osmC (Peroxiredoxin OsmC) in Escherichia coli [P0C0L2]

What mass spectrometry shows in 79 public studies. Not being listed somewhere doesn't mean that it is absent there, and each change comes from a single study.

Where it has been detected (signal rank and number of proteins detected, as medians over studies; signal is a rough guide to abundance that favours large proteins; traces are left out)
  cultured cells (Escherichia coli with Escherichia phage hildybeyeler) — rank 82 of 2400 (1 study)
  biofilm — rank 120 of 2100 (2 studies, 47 to 190)
  cultured cells — rank 310 of 1600 (65 studies, middle half 150 to 610)
  adhered cells — rank 260 of 1000 (1 study)
  cultured cells (Escherichia coli with Eggerthella lenta) — rank 460 of 1300 (1 study)
  cultured cells (Escherichia coli with Piromyces finnis) — rank 540 of 1600 (1 study)
  cultured cells (Escherichia coli with Escherichia virus T7) — rank 1400 of 2700 (1 study)

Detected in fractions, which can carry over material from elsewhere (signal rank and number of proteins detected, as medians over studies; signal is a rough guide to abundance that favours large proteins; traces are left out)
  cultured cells, biomineralized gold nanoparticles — rank 43 of 230 (1 study)
  cultured cells, soluble fraction — rank 150 of 2100 (1 study)
  cultured cells, OOPS interphase — rank 260 of 1100 (1 study)
  cultured cells, insoluble fraction — rank 370 of 2100 (1 study)
  cultured cells, 20S particles — rank 300 of 1100 (1 study)
  culture medium (Escherichia phage lambda with Escherichia coli) — rank 400 of 1500 (1 study)

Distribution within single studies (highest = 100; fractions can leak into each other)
  fractions of cultured cells: Tris-soluble fraction 100

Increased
  pta mutant vs wild type — Escherichia coli cells — 2.3× (n=3)
  norvaline added vs no addition, editing-deficient IleRS with clpB deletion — Escherichia coli K-12 cells — 1.7× (n=4)
  valine added vs no addition, editing-deficient IleRS — Escherichia coli K-12 cells — 2× (n=4)
  norvaline added vs no addition, editing-deficient IleRS — Escherichia coli K-12 cells — 1.8× (n=4)
  early stationary phase vs exponential phase — Escherichia coli K-12 DH5α cells grown in M9LB medium — 1.7× (n=3)
  sdsR deletion vs wild type — Escherichia coli K-12 MG1655 cells grown in Gutnick minimal medium and nitrogen-starved for 24 h — 1.4× (n=3)
  nitroxoline-resistant mutant M1 vs wild type — Escherichia coli ATCC 25922 grown to early stationary phase in Mueller-Hinton broth — 3.4× (n=4)
  nitroxoline-resistant mutant M7 vs wild type — Escherichia coli ATCC 25922 grown to early stationary phase in Mueller-Hinton broth — 3.7× (n=4)
  recA deletion vs wild type, both treated with ciprofloxacin — Escherichia coli clinical isolate FI10 cultures in LB medium — 1.5× (n=6)
  2,2'-dipyridyl (iron chelation) vs no chelator, in tusA deletion — Escherichia coli BW25113 cells grown anaerobically in LB with nitrate — 1.6× (n=3)
  argR deletion vs wild type, both in glucose — Escherichia coli BW25113 cells grown in M9 minimal medium — 2× (n=3)
  argR deletion vs wild type, both in glucose plus L-arginine — Escherichia coli BW25113 cells grown in M9 minimal medium — 2.6× (n=3)
  argR deletion vs wild type, both in glucose plus casamino acids — Escherichia coli BW25113 cells grown in M9 minimal medium — 2.2× (n=3)
  Resc4 expression vs natural metC expression — soluble fraction of E. coli delta metC cells grown in minimal medium to stationary phase — 3.7× (n=3)

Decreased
  TMN vs water control — biofilms of Escherichia coli strain Ec223 — 2.1× (n=4)
  dnaKJ deletion vs wild type — Escherichia coli MG1655 cells grown in LB — 3.3× (n=2)
  dnaKJ and lon deletion vs wild type — Escherichia coli MG1655 cells grown in LB — 3.3× (n=2)
  periplasmic hGH production (DsbA signal peptide) vs empty vector — Escherichia coli W3110 Δrha cells carrying a rhamnose-inducible expression vector, grown in LB — quantified only in empty vector (n=3)
  periplasmic hGH production (Hbp signal peptide) vs empty vector — Escherichia coli W3110 Δrha cells carrying a rhamnose-inducible expression vector, grown in LB — quantified only in empty vector (n=3)
  periplasmic hGH production (OmpA signal peptide) vs empty vector — Escherichia coli W3110 Δrha cells carrying a rhamnose-inducible expression vector, grown in LB — 6.3× (n=3)
  periplasmic hGH production (PhoA signal peptide) vs empty vector — Escherichia coli W3110 Δrha cells carrying a rhamnose-inducible expression vector, grown in LB — quantified only in empty vector (n=3)
  90 min outgrowth vs stationary phase (0 min) — Escherichia coli K-12 cells growing in LB — 4.4× (n=2)
  relA spoT double mutant vs wild type — Escherichia coli MG1655 cultures grown to mid-log phase — 2.3× (n=3)
  hfq deletion vs wild type — Escherichia coli K-12 MG1655 cells grown in Gutnick minimal medium and nitrogen-starved for 24 h — 3.1× (n=3)
  tusA deletion vs wild type — Escherichia coli BW25113 cells grown anaerobically in LB with nitrate — 5.2× (n=3)
  mnmA deletion vs wild type — Escherichia coli BW25113 cells grown anaerobically in LB with nitrate — 4.8× (n=3)
  evolved K4Me2 vs K4e parental strain, during mevalonate production — engineered formatotrophic Escherichia coli K4 strains carrying the mevalonate pathway plasmid — 1.9× (n=4)
  evolved K4Me2 vs K4e parental strain — engineered formatotrophic Escherichia coli K4 strains — 1.8× (n=3)
  glucose plus casamino acids vs glucose only, wild type — Escherichia coli BW25113 cells grown in M9 minimal medium — 2.5× (n=3)
  glucose plus casamino acids vs glucose only, argR deletion — Escherichia coli BW25113 cells grown in M9 minimal medium — 2.4× (n=3)
  glucose plus casamino acids vs glucose only, strain LY177 — Escherichia coli cells grown in M9 minimal medium — 3.1× (n=3)

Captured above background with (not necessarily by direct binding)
  PL5 probe enrichment vs DMSO — probe-labelled proteins enriched from live Escherichia coli K12 ΔpdxJ cells — 2.5× (n=3)
  PL6 probe enrichment vs DMSO — probe-labelled proteins enriched from live Escherichia coli K12 ΔpdxJ cells — 12× (n=3)
  PL8 probe enrichment vs DMSO — probe-labelled proteins enriched from live Escherichia coli K12 ΔpdxJ cells — 2.2× (n=3)
  phosphohistidine analog probe pull-down vs methyl control probe pull-down — photoaffinity probe streptavidin pull-downs from Escherichia coli K-12 lysate — 9.2× (n=3)
  DXPS-ABP 1 adduct pull-down vs biotin control — pull-downs from Escherichia coli MG1655 lysate with immobilized DXPS-ABP 1 adducts — 2.5× (n=3, technical repeats)

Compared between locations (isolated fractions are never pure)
  Tris/Triton X-100-soluble fraction vs Tris-soluble fraction — Escherichia coli K-12 MG1655 cells grown in LB to early stationary phase — quantified only in Tris-soluble (n=3)